Heterogeneous nuclear ribonucleoprotein D (HNRPD), Bos taurus

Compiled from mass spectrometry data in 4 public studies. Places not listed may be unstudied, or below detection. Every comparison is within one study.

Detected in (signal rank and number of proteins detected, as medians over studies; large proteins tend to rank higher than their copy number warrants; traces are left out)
cumulus cells — #61 of 2100 (1 study)
testis — #92 of 4400 (1 study)
anterior pituitary — #120 of 3800 (1 study)
vitreous humor — #370 of 1200 (1 study)